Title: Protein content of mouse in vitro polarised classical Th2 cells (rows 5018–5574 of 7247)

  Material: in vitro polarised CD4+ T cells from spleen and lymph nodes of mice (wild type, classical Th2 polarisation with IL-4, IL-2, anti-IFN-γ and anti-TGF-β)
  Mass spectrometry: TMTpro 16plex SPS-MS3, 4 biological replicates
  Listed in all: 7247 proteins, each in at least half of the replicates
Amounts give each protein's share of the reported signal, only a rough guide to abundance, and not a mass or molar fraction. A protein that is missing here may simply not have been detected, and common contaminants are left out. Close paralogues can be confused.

Tada1 [Q99LM9]: 18 ppm; Gon7 [P0C8B4]: 18 ppm; Cd99l2 [Q8BIF0]: 18 ppm; Ehhadh [Q9DBM2]: 18 ppm; Ccr7 [P47774]: 18 ppm; Zmat2 [Q9CPW7]: 18 ppm; Gpr183 [Q3U6B2]: 18 ppm; Sgo1 [Q9CXH7]: 18 ppm; Diablo [Q9JIQ3]: 18 ppm; Crk [Q64010]: 18 ppm; Kptn [Q8VCX6]: 18 ppm; Phyh [O35386]: 18 ppm; Rbm3 [O89086]: 18 ppm; Maml2 [F6U238]: 18 ppm; Zbtb38 [Q3LR78]: 17 ppm; Nudt16 [Q6P3D0]: 17 ppm; Sh3rf1 [Q69ZI1]: 17 ppm; Gfer [P56213]: 17 ppm; Msl2 [Q69ZF8]: 17 ppm; Plekhm2 [Q80TQ5]: 17 ppm; Gstz1 [Q9WVL0]: 17 ppm; Alas1 [Q8VC19]: 17 ppm; Ccdc91 [Q9D8L5]: 17 ppm; Atxn1 [P54254]: 17 ppm; Fcsk [Q7TMC8]: 17 ppm; Nrn1 [Q8CFV4]: 17 ppm; Klc3 [Q91W40]: 17 ppm; Igfbp4 [P47879]: 17 ppm; Micu2 [Q8CD10]: 17 ppm; Ucp2 [P70406]: 17 ppm.
Ice2 [Q3UZ18]: 17 ppm; Tle5 [P63002]: 17 ppm; Tefm [Q5SSK3]: 17 ppm; Nfkbib [Q60778]: 17 ppm; Hycc1 [Q6P9N1]: 17 ppm; Pja2 [Q80U04]: 17 ppm; Reep4 [Q8K072]: 17 ppm; Ctla4 [P09793]: 17 ppm; Extl3 [Q9WVL6]: 17 ppm; Pik3ap1 [Q9EQ32]: 17 ppm; Gpatch1 [Q9DBM1]: 17 ppm; Banp [Q8VBU8]: 17 ppm; Lsm3 [P62311]: 17 ppm; Mterf3 [Q8R3J4]: 17 ppm; Dapp1 [Q9QXT1]: 17 ppm; Sergef [Q80YD6]: 17 ppm; Wdr82 [Q8BFQ4]: 17 ppm; Stard4 [Q99JV5]: 17 ppm; Kansl1 [Q80TG1]: 17 ppm; Zcchc17 [Q9ESX4]: 17 ppm; Msantd2 [Q6NZR2]: 17 ppm; Dcun1d3 [Q8K0V2]: 17 ppm; Pank3 [Q8R2W9]: 17 ppm; Ndufab1 [Q9CR21]: 17 ppm; Mapk3 [Q63844]: 17 ppm; Zscan12 [Q9Z1D7]: 17 ppm; Rcc1l [Q9CYF5]: 17 ppm; Pik3r2 [O08908]: 17 ppm; Q91V76 (Ester hydrolase C11orf54 homolog): 17 ppm; Ptpn18 [Q61152]: 17 ppm.
Csnk1d [Q9DC28]: 17 ppm; Fads1 [Q920L1]: 17 ppm; Trappc2l [Q9JME7]: 17 ppm; Dgke [Q9R1C6]: 17 ppm; Atf2 [P16951]: 17 ppm; Rrp8 [Q9DB85]: 17 ppm; Rps6kb2 [Q9Z1M4]: 17 ppm; Arfip2 [Q8K221]: 17 ppm; Ccdc59 [Q8R2N0]: 17 ppm; Fbxo21 [Q8VDH1]: 17 ppm; Gid4 [Q9CPY6]: 17 ppm; Mnd1 [Q8K396]: 17 ppm; Cep72 [Q9D3R3]: 17 ppm; Gtf3c5 [Q8R2T8]: 17 ppm; Lias [Q99M04]: 17 ppm; Dcakd [Q8BHC4]: 17 ppm; Bicra [F8VPZ9]: 17 ppm; Slc17a6 [Q8BLE7]: 17 ppm; Smyd2 [Q8R5A0]: 17 ppm; Alkbh7 [Q9D6Z0]: 17 ppm; Ctdsp1 [P58466]: 17 ppm; Man1a2 [P39098]: 17 ppm; Bcl7a [Q9CXE2]: 17 ppm; Pcgf1 [Q8R023]: 17 ppm; Nf1 [Q04690]: 17 ppm; Bsdc1 [Q80Y55]: 17 ppm; Mrpl2 [Q9D773]: 17 ppm; Tubgcp5 [Q8BKN5]: 17 ppm; Ticrr [Q8BQ33]: 17 ppm; Ak6 [Q8VCP8]: 17 ppm.
Vta1 [Q9CR26]: 17 ppm; Il1rap [Q61730]: 17 ppm; Poc1a [Q8JZX3]: 17 ppm; Fxn [O35943]: 17 ppm; Golim4 [Q8BXA1]: 17 ppm; Tulp3 [O88413]: 17 ppm; Znrf2 [Q71FD5]: 17 ppm; Ckap2l [Q7TS74]: 17 ppm; Gse1 [Q3U3C9]: 17 ppm; Traf1 [P39428]: 17 ppm; Kat2a [Q9JHD2]: 16 ppm; Tmc8 [Q7TN58]: 16 ppm; Ndel1 [Q9ERR1]: 16 ppm; Hps6 [Q8BLY7]: 16 ppm; Cd200 [O54901]: 16 ppm; Zc3h8 [Q9JJ48]: 16 ppm; Bet1l [O35153]: 16 ppm; Btbd8 [D3YUB6]: 16 ppm; Zmat5 [Q9CQR5]: 16 ppm; Cd274 [Q9EP73]: 16 ppm; Crmp1 [P97427]: 16 ppm; Ranbp10 [Q6VN19]: 16 ppm; Vrk3 [Q8K3G5]: 16 ppm; Clns1a [Q61189]: 16 ppm; Nrm [Q8VC65]: 16 ppm; Commd10 [Q8JZY2]: 16 ppm; RO60 [O08848]: 16 ppm; Med26 [Q7TN02]: 16 ppm; Strn4 [P58404]: 16 ppm; Pmf1 [Q9CPV5]: 16 ppm.
Ado [Q6PDY2]: 16 ppm; Tmem106b [Q80X71]: 16 ppm; Ltb [P41155]: 16 ppm; Lbh [Q9CX60]: 16 ppm; Mto1 [Q923Z3]: 16 ppm; Pcdhb10 [Q91VE5]: 16 ppm; Yju2 [Q9D6J3]: 16 ppm; Dnajc17 [Q91WT4]: 16 ppm; Maz [P56671]: 16 ppm; Slc39a7 [Q31125]: 16 ppm; Serf2 [P84102]: 16 ppm; Kat6b [Q8BRB7]: 16 ppm; Ap4b1 [Q9WV76]: 16 ppm; Cirbp [P60824]: 16 ppm; Pggt1b [Q8BUY9]: 16 ppm; Anapc10 [Q8K2H6]: 16 ppm; Zfp266 [E9Q2S7]: 16 ppm; Tent2 [Q91YI6]: 16 ppm; Polr1h [Q791N7]: 16 ppm; Tom1 [O88746]: 16 ppm; Cep43 [Q66JX5]: 16 ppm; Ublcp1 [Q8BGR9]: 16 ppm; Mrpl53 [Q9D1H8]: 16 ppm; Slc30a1 [Q60738]: 16 ppm; Cox19 [Q8K0C8]: 16 ppm; Tprn [A2AI08]: 16 ppm; Cpeb4 [Q7TN98]: 16 ppm; Mynn [Q99MD8]: 16 ppm; Clptm1l [Q8BXA5]: 16 ppm; Znf740 [Q6NZQ6]: 16 ppm.
Tysnd1 [Q9DBA6]: 16 ppm; Rwdd1 [Q9CQK7]: 16 ppm; Vps54 [Q5SPW0]: 16 ppm; Sike1 [Q9CPR7]: 16 ppm; Slc29a1 [Q9JIM1]: 16 ppm; Ube2e2 [Q91W82]: 16 ppm; Recql5 [Q8VID5]: 16 ppm; Prdx3 [P20108]: 16 ppm; Lime1 [Q9EQR5]: 16 ppm; Armc10 [Q9D0L7]: 16 ppm; Rilpl1 [Q9JJC6]: 16 ppm; Ythdf1 [P59326]: 16 ppm; Sp2 [Q9D2H6]: 16 ppm; Nepro [Q8R2U2]: 16 ppm; Ptar1 [A0A494B9V8]: 16 ppm; Zfyve1 [Q810J8]: 16 ppm; Slc20a1 [Q61609]: 16 ppm; Fas [P25446]: 16 ppm; Q8VCE4 (Uncharacterized protein C9orf40 homolog): 16 ppm; Rgs1 [Q9JL25]: 16 ppm; Tubb2b [Q9CWF2]: 16 ppm; Ptprj [Q64455]: 16 ppm; Guk1 [Q64520]: 16 ppm; Akap11 [E9Q777]: 16 ppm; Mtrr [Q8C1A3]: 16 ppm; Arrdc1 [Q99KN1]: 16 ppm; Cep290 [Q6A078]: 16 ppm; Pigx [Q99LV7]: 16 ppm; Gpn3 [Q9D3W4]: 16 ppm; Acbd6 [Q9D061]: 16 ppm.
Tspyl1 [O88852]: 16 ppm; Creld1 [Q91XD7]: 16 ppm; Tmem237 [Q3V0J1]: 16 ppm; Tbc1d2 [B1AVH7]: 16 ppm; Traf3ip1 [Q149C2]: 16 ppm; Rchy1 [Q9CR50]: 16 ppm; Ostf1 [Q62422]: 16 ppm; Uprt [B1AVZ0]: 16 ppm; Ube2g2 [P60605]: 16 ppm; Hemk1 [Q921L7]: 16 ppm; Pld3 [O35405]: 15 ppm; Stk11 [Q9WTK7]: 15 ppm; Pdcl [Q9DBX2]: 15 ppm; Erg28 [Q9ERY9]: 15 ppm; Nudt7 [Q99P30]: 15 ppm; Rala [P63321]: 15 ppm; Pja1 [O55176]: 15 ppm; Zrsr2 [Q62377]: 15 ppm; Zdhhc21 [Q9D270]: 15 ppm; Tubgcp4 [Q9D4F8]: 15 ppm; Slc39a8 [Q91W10]: 15 ppm; Chfr [Q810L3]: 15 ppm; Cmtm7 [Q9ESD6]: 15 ppm; Pex11b [Q9Z210]: 15 ppm; Med25 [Q8VCB2]: 15 ppm; Larp1b [F6U5V1]: 15 ppm; Adat3 [Q6PAT0]: 15 ppm; Pot1 [Q91WC1]: 15 ppm; Pdf [S4R2K0]: 15 ppm; Mgmt [P26187]: 15 ppm.
Crem [P27699]: 15 ppm; Mfsd10 [Q9D2V8]: 15 ppm; Washc3 [Q9CR27]: 15 ppm; Chrac1 [Q9JKP8]: 15 ppm; Stxbp5 [Q8K400]: 15 ppm; Oxr1 [Q4KMM3]: 15 ppm; Neurl4 [Q5NCX5]: 15 ppm; Inhba [Q04998]: 15 ppm; Zfpl1 [Q9DB43]: 15 ppm; Ggact [Q923B0]: 15 ppm; Eif1ad [Q3THJ3]: 15 ppm; Gpbp1 [Q6NXH3]: 15 ppm; Gtf2h1 [Q9DBA9]: 15 ppm; Sdhd [Q9CXV1]: 15 ppm; Slc4a2 [P13808]: 15 ppm; Pitpnc1 [Q8K4R4]: 15 ppm; Arl5a [Q80ZU0]: 15 ppm; Zfp91 [Q62511]: 15 ppm; Psrc1 [Q9D0P7]: 15 ppm; Dph6 [Q9CQ28]: 15 ppm; Clec2d [Q91V08]: 15 ppm; Esco2 [Q8CIB9]: 15 ppm; Zmym1 [Q3TJB1]: 15 ppm; Vps72 [Q62481]: 15 ppm; Trdmt1 [O55055]: 15 ppm; Prdm10 [Q3UTQ7]: 15 ppm; Trim65 [Q8BFW4]: 15 ppm; Zc3h10 [Q8R205]: 15 ppm; L3mbtl2 [P59178]: 15 ppm; Mrfap1 [Q9CQL7]: 15 ppm.
Trim41 [Q5NCC3]: 15 ppm; Fastkd5 [Q7TMV3]: 15 ppm; Mgarp [Q8VI64]: 15 ppm; Hemgn [Q9ERZ0]: 15 ppm; Snapin [Q9Z266]: 15 ppm; Vma21 [Q78T54]: 15 ppm; Inppl1 [Q6P549]: 15 ppm; Polk [Q9QUG2]: 15 ppm; Uck1 [P52623]: 15 ppm; Hspa2 [P17156]: 15 ppm; Nfkbie [O54910]: 15 ppm; Tet2 [Q4JK59]: 15 ppm; Q5XFZ0 (UPF0711 protein C18orf21 homolog): 15 ppm; Brms1 [Q99N20]: 15 ppm; Tfe3 [Q64092]: 15 ppm; Timm21 [Q8CCM6]: 15 ppm; Polr3k [Q9CQZ7]: 15 ppm; Brip1 [Q5SXJ3]: 15 ppm; Eps8 [Q08509]: 15 ppm; Cchcr1 [Q8K2I2]: 15 ppm; Sorbs1 [Q62417]: 15 ppm; Bod1 [Q5SQY2]: 15 ppm; Pnpla7 [A2AJ88]: 15 ppm; Ahr [P30561]: 15 ppm; Zdhhc6 [Q9CPV7]: 15 ppm; Mfge8 [P21956]: 15 ppm; Orc6 [Q9WUJ8]: 15 ppm; Pnpla6 [Q3TRM4]: 15 ppm; Scnm1 [Q8K136]: 15 ppm; Tpp1 [O89023]: 15 ppm.
Nckap5l [Q6GQX2]: 15 ppm; Setd7 [Q8VHL1]: 15 ppm; Pigg [D3Z3Y1]: 15 ppm; Ubap1 [Q8BH48]: 15 ppm; Terf1 [P70371]: 15 ppm; Birc3 [O08863]: 15 ppm; Comtd1 [Q8BIG7]: 15 ppm; Prpf40b [Q80W14]: 15 ppm; Naga [Q9QWR8]: 15 ppm; Thy1 [P01831]: 15 ppm; Cnnm4 [Q69ZF7]: 15 ppm; Sytl1 [Q99N80]: 15 ppm; Cox15 [Q8BJ03]: 15 ppm; Mcur1 [Q9CXD6]: 15 ppm; Mtss1 [Q8R1S4]: 15 ppm; Vps37a [Q8CHS8]: 15 ppm; Cd69 [P37217]: 15 ppm; Tfdp1 [Q08639]: 15 ppm; Fbxl15 [Q91W61]: 15 ppm; Rad9a [Q9Z0F6]: 15 ppm; Syap1 [Q9D5V6]: 15 ppm; Pfkfb2 [P70265]: 15 ppm; Atp7b [Q64446]: 15 ppm; Oxsm [Q9D404]: 15 ppm; Lpcat1 [Q3TFD2]: 15 ppm; Wwp1 [Q8BZZ3]: 15 ppm; Ube3d [Q8BX13]: 15 ppm; Slc35a1 [Q61420]: 15 ppm; Tha1 [Q6XPS7]: 15 ppm; Scaper [F8VQ70]: 15 ppm.
Ogfod3 [Q9D136]: 15 ppm; Prmt6 [Q6NZB1]: 15 ppm; Letmd1 [Q924L1]: 15 ppm; Tbc1d22b [Q80VE5]: 15 ppm; Asb6 [Q91ZU1]: 15 ppm; Znf668 [Q8K2R5]: 15 ppm; Atp5if1 [O35143]: 15 ppm; Kmt2e [Q3UG20]: 14 ppm; Tbc1d22a [Q8R5A6]: 14 ppm; Retreg2 [Q6NS82]: 14 ppm; Fpgs [P48760]: 14 ppm; Q8C3W1 (Uncharacterized protein C1orf198 homolog): 14 ppm; Rbmx2 [Q8R0F5]: 14 ppm; Nedd9 [O35177]: 14 ppm; Peli1 [Q8C669]: 14 ppm; Ttpal [Q9D3D0]: 14 ppm; Nadsyn1 [Q711T7]: 14 ppm; Fam169b [Q8CHT6]: 14 ppm; Smc1b [Q920F6]: 14 ppm; Repin1 [Q5U4E2]: 14 ppm; Rnf169 [E9Q7F2]: 14 ppm; Slc4a10 [Q5DTL9]: 14 ppm; Phf23 [Q8BSN5]: 14 ppm; Lrsam1 [Q80ZI6]: 14 ppm; Cdk2ap1/Cdk2ap2 [O35207]: 14 ppm; Shfl [Q8CAK3]: 14 ppm; Wdr7 [Q920I9]: 14 ppm; Snapc2 [Q91XA5]: 14 ppm; Exog [Q8C163]: 14 ppm; Ilrun [Q3TT38]: 14 ppm.
Daam1 [Q8BPM0]: 14 ppm; Eci1 [P42125]: 14 ppm; Spg7 [Q3ULF4]: 14 ppm; Bnip2 [O54940]: 14 ppm; Mboat1 [Q8BH98]: 14 ppm; Brwd1 [Q921C3]: 14 ppm; Abi3 [Q8BYZ1]: 14 ppm; Cep162 [Q6ZQ06]: 14 ppm; Zmat3 [O54836]: 14 ppm; COA4 [Q8BT51]: 14 ppm; Afmid [Q8K4H1]: 14 ppm; Tpm1 [P58771]: 14 ppm; Slc25a40 [Q8BGP6]: 14 ppm; Bard1 [O70445]: 14 ppm; Slc2a6 [Q3UDF0]: 14 ppm; Ino80d [Q66JY2]: 14 ppm; Mroh1 [E0CZ22]: 14 ppm; Sars2 [Q9JJL8]: 14 ppm; Gmfg [Q9ERL7]: 14 ppm; Map2k7 [Q8CE90]: 14 ppm; Tacc1 [Q6Y685]: 14 ppm; Smap2 [Q7TN29]: 14 ppm; Mtres1 [Q9CQF4]: 14 ppm; Znf219 [Q6IQX8]: 14 ppm; Lamtor5 [Q9D1L9]: 14 ppm; Sccpdh [Q8R127]: 14 ppm; Shc1 [P98083]: 14 ppm; Snx30 [Q8CE50]: 14 ppm; Nrf1 [Q9WU00]: 14 ppm; Myo6 [Q64331]: 14 ppm.
Zfpm1 [O35615]: 14 ppm; Rad51ap1 [Q8C551]: 14 ppm; Mcrip2 [Q9CQB2]: 14 ppm; Mrpl18 [Q9CQL5]: 14 ppm; Plxnb2 [B2RXS4]: 14 ppm; Rxra [P28700]: 14 ppm; Kdelr1 [Q99JH8]: 14 ppm; Naa20 [P61600]: 14 ppm; Otulinl [Q3TVP5]: 14 ppm; Nedd4l [Q8CFI0]: 14 ppm; Ppil3 [Q9D6L8]: 14 ppm; Birc2 [Q62210]: 14 ppm; Tmem68 [Q9D850]: 14 ppm; Mrps11 [Q9DCA2]: 14 ppm; Nes [Q6P5H2]: 14 ppm; Atp5f1d [Q9D3D9]: 14 ppm; Unc119 [Q9Z2R6]: 14 ppm; Uvssa [Q9D479]: 14 ppm; Golph3l [Q8R088]: 14 ppm; E2f3 [O35261]: 14 ppm; Tbc1d24 [Q3UUG6]: 14 ppm; Ankrd10 [Q99LW0]: 14 ppm; Uros [P51163]: 14 ppm; Tollip [Q9QZ06]: 14 ppm; Sfmbt1 [Q9JMD1]: 14 ppm; Dffb [O54788]: 14 ppm; Scpep1 [Q920A5]: 14 ppm; Clcn3 [P51791]: 14 ppm; Itprid2 [Q922B9]: 14 ppm; Zbtb40 [Q6PCS8]: 14 ppm.
Med31 [Q9CXU1]: 14 ppm; Rc3h1 [Q4VGL6]: 14 ppm; Aurkaip1 [Q9DCJ7]: 14 ppm; F8a1 [Q00558]: 14 ppm; Ska2 [Q9CR46]: 14 ppm; A630001G21Rik [Q3UTB2]: 14 ppm; Fam76a [Q922G2]: 14 ppm; Gpt2 [Q8BGT5]: 14 ppm; Atg16l2 [Q6KAU8]: 14 ppm; Rbm15b [Q6PHZ5]: 13 ppm; Dnajc24 [Q91ZF0]: 13 ppm; Fam118b [Q8C569]: 13 ppm; Cd226 [Q8K4F0]: 13 ppm; Gpcpd1 [Q8C0L9]: 13 ppm; Rasgrp1 [Q9Z1S3]: 13 ppm; Fam168a [Q8BGZ2]: 13 ppm; Pex7 [P97865]: 13 ppm; Desi1 [Q9CQT7]: 13 ppm; Srp19 [Q9D7A6]: 13 ppm; Mettl8 [A2AUU0]: 13 ppm; Hemk2 [Q6SKR2]: 13 ppm; Get4 [Q9D1H7]: 13 ppm; Ccdc127 [Q3TC33]: 13 ppm; Tanc1 [Q0VGY8]: 13 ppm; Snrpd1 [P62315]: 13 ppm; Ndufa12 [Q7TMF3]: 13 ppm; Rnf6 [Q9DBU5]: 13 ppm; Itpkc [Q7TS72]: 13 ppm; Arhgef11 [Q68FM7]: 13 ppm; Bak1 [O08734]: 13 ppm.
Mthfr [Q9WU20]: 13 ppm; Engase [Q8BX80]: 13 ppm; Naa12 [Q9CQX6]: 13 ppm; Rgs3 [Q9DC04]: 13 ppm; Tlk1 [Q8C0V0]: 13 ppm; Gramd1b [Q80TI0]: 13 ppm; Zfp84 [Q9D654]: 13 ppm; Prr14l [E9Q7C4]: 13 ppm; Abcd1 [P48410]: 13 ppm; Pea15 [Q62048]: 13 ppm; Tuba8 [Q9JJZ2]: 13 ppm; Papss2 [O88428]: 13 ppm; Mettl15 [Q9DCL4]: 13 ppm; Pycr3 [Q9DCC4]: 13 ppm; Sdc1 [P18828]: 13 ppm; Znf24 [Q91VN1]: 13 ppm; Gga2 [Q6P5E6]: 13 ppm; Borcs6 [Q9D6W8]: 13 ppm; Gstt3 [Q99L20]: 13 ppm; Tmem115 [Q9WUH1]: 13 ppm; Cep170b [Q80U49]: 13 ppm; Mib2 [Q8R516]: 13 ppm; Abcg2 [Q7TMS5]: 13 ppm; Tmem245 [B1AZA5]: 13 ppm; Dhdds [Q99KU1]: 13 ppm; Dcaf15 [Q6PFH3]: 13 ppm; Cd28 [P31041]: 13 ppm; Mrps17 [Q9CQE3]: 13 ppm; Cry1 [P97784]: 13 ppm; Ptpn3 [A2ALK8]: 13 ppm.
Lama5 [Q61001]: 13 ppm; Tmco4 [Q91WU4]: 13 ppm; Tp53bp2 [Q8CG79]: 13 ppm; Sh3pxd2a [O89032]: 13 ppm; Yaf2 [Q99LW6]: 13 ppm; Cdc42bpb [Q7TT50]: 13 ppm; Irf2 [P23906]: 13 ppm; Lxn [P70202]: 13 ppm; Vps18 [Q8R307]: 13 ppm; Psmb9 [P28076]: 13 ppm; Arl13b [Q640N2]: 13 ppm; Gatd1 [Q8BFQ8]: 13 ppm; Prorp [Q8JZY4]: 13 ppm; Usp33 [Q8R5K2]: 13 ppm; Ezh1 [P70351]: 13 ppm; Heatr5a [Q5PRF0]: 13 ppm; Pias4 [Q9JM05]: 13 ppm; Fam3a/Fam3d [Q9D8T0]: 13 ppm; Acot11 [Q8VHQ9]: 13 ppm; Dzip3 [Q7TPV2]: 13 ppm; Dhodh [O35435]: 13 ppm; Tmem131 [O70472]: 13 ppm; Jag2 [Q9QYE5]: 13 ppm; Fcer2 [P20693]: 13 ppm; Ino80b [Q99PT3]: 13 ppm; Pmm1 [O35621]: 13 ppm; Lpgat1 [Q91YX5]: 13 ppm; Ift140 [E9PY46]: 13 ppm; Enah [Q03173]: 13 ppm; Snx17 [Q8BVL3]: 13 ppm.
Csad [Q9DBE0]: 13 ppm; Dnmt3b [O88509]: 13 ppm; Yif1b [Q9CX30]: 13 ppm; Bckdk [O55028]: 13 ppm; Mief1 [Q8BGV8]: 13 ppm; Abhd10 [Q6PE15]: 13 ppm; Rapgef1 [Q3UHC1]: 13 ppm; Tfeb [Q9R210]: 13 ppm; Retreg3 [Q9CQV4]: 13 ppm; Traf5 [P70191]: 13 ppm; Zbtb21 [E9Q444]: 13 ppm; Tmsb15b1 [A2AF33]: 13 ppm; Golm2 [Q6P2L7]: 13 ppm; Zfp275 [G3X904]: 13 ppm; Snx27 [Q3UHD6]: 13 ppm; Bpnt2 [Q80V26]: 13 ppm; Btla [Q7TSA3]: 13 ppm; Gstcd [Q5RL51]: 13 ppm; Phaf1 [Q922R1]: 13 ppm; Cramp1 [Q6PG95]: 13 ppm; Bnip3l [Q9Z2F7]: 13 ppm; Ttc39c [Q8VE09]: 13 ppm; L2hgdh [Q91YP0]: 13 ppm; Spop [Q6ZWS8]: 13 ppm; Tacc2 [Q9JJG0]: 13 ppm; Suv39h2 [Q9EQQ0]: 13 ppm; Wwp2 [Q9DBH0]: 13 ppm; Ggnbp2 [Q5SV77]: 13 ppm; Kif7 [B7ZNG0]: 13 ppm; Nfat5 [Q9WV30]: 13 ppm.
Srebf2 [Q3U1N2]: 12 ppm; Slc30a9 [Q5IRJ6]: 12 ppm; Itfg2 [Q91WI7]: 12 ppm; Ndufaf5 [A2APY7]: 12 ppm; Pdcd7 [Q9WTY1]: 12 ppm; Alpk2 [Q91ZB0]: 12 ppm; Tubb1 [A2AQ07]: 12 ppm; Pak4 [Q8BTW9]: 12 ppm; Cdkn2d [Q60773]: 12 ppm; Q3TTL0 (Uncharacterized protein C3orf38 homolog): 12 ppm; Samd1 [D3YXK1]: 12 ppm; Pecr [Q99MZ7]: 12 ppm; Hax1 [O35387]: 12 ppm; Selenoo [Q9DBC0]: 12 ppm; Mt1 [P02802]: 12 ppm; Zfp395 [E9Q5N9]: 12 ppm; Gemin6 [Q9CX53]: 12 ppm; Bltp2 [Q5SYL3]: 12 ppm; Fam91a1 [Q3UVG3]: 12 ppm; Trac [P01849]: 12 ppm; Atad1 [Q9D5T0]: 12 ppm; Arpc4 [P59999]: 12 ppm; Pex26 [Q8BGI5]: 12 ppm; Aldh6a1 [Q9EQ20]: 12 ppm; Bid [P70444]: 12 ppm; Prnp [P04925]: 12 ppm; Vma12 [Q5SYH2]: 12 ppm; Myo10 [F8VQB6]: 12 ppm; Dcaf11 [Q91VU6]: 12 ppm; Ctss [O70370]: 12 ppm.
Wdr83 [Q9DAJ4]: 12 ppm; Il7r [P16872]: 12 ppm; Smpd2 [O70572]: 12 ppm; Dnmbp [Q6TXD4]: 12 ppm; Chkb [O55229]: 12 ppm; Tfap4 [Q9JIZ5]: 12 ppm; Atrn [Q9WU60]: 12 ppm; Cep128 [Q8BI22]: 12 ppm; Arel1 [Q8CHG5]: 12 ppm; Gtpbp3 [Q923K4]: 12 ppm; Atp2c1 [Q80XR2]: 12 ppm; Cox17 [P56394]: 12 ppm; Sit1 [Q8C503]: 12 ppm; Atg101 [Q9D8Z6]: 12 ppm; Sbno2 [Q7TNB8]: 12 ppm; Kyat3 [Q71RI9]: 12 ppm; P3h1 [Q3V1T4]: 12 ppm.